NADPH:adrenodoxin oxidoreductase, mitochondrial (dare) in Drosophila melanogaster

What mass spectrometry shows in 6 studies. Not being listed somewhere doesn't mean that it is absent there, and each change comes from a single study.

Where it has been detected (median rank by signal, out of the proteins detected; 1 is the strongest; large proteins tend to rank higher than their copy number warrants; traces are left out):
* S2R+ cells	no. 2000 of 4200 (1 study)
* larva	no. 2400 of 5100 (2 studies, 2100 to 2700)
* head	no. 2800 of 5800 (2 studies, 2600 to 3000)
* prepupa	no. 3600 of 6900 (1 study)

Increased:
* dissected guts of adult male Drosophila melanogaster; P. entomophila infection (6 h) vs uninfected: 1.5x (n=5)
* dissected guts of adult male Drosophila melanogaster; P. entomophila infection (16 h) vs uninfected: 1.7x (n=5)
* dissected guts of adult female Drosophila melanogaster; P. entomophila infection (16 h) vs uninfected: 1.6x (n=5)